PPIP5K2 Inositol hexakisphosphate and diphosphoinositol-pentakisphosphate kinase in Gallus gallus

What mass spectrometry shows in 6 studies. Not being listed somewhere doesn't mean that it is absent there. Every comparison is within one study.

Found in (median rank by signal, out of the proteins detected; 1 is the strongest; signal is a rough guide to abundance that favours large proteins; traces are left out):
  liver [rank 1700 of 5300 (1 study)]
  bursa of Fabricius (Gallus gallus with Reticuloendotheliosis virus) [rank 2300 of 5600 (1 study)]
  midbrain [rank 2400 of 5800 (1 study)]
  chondrogenic micromass culture [rank 3300 of 5900 (1 study)]
  brain [rank 3500 of 6300 (1 study)]
  DT40 cells [rank 4000 of 6100 (1 study)]

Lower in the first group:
  day 15 vs day 1 of chondrogenic culture [chondrogenic micromass cultures from chicken embryonic limb bud chondroprogenitor cells]: 1.9-fold (n=3)